**lmd-1 (LysM Domain (Peptidoglycan binding) protein) in Caenorhabditis elegans [A5JYU6]**

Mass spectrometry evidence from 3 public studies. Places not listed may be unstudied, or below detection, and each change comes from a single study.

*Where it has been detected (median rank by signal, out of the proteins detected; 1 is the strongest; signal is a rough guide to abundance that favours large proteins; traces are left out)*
whole organism; rank 3600 of 5300 (1 study)

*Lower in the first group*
UV-B (60 mJ/cm2, 6 h) vs mock treatment, in whole L1 larvae of Caenorhabditis elegans (wild type N2): 1.6x (n=5)

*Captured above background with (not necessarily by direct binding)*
SUTU-7::TurboID pull-down vs rab-3 promoter TurboID control pull-down, in streptavidin pull-downs from whole-worm lysates of Caenorhabditis elegans: 13x (n=3)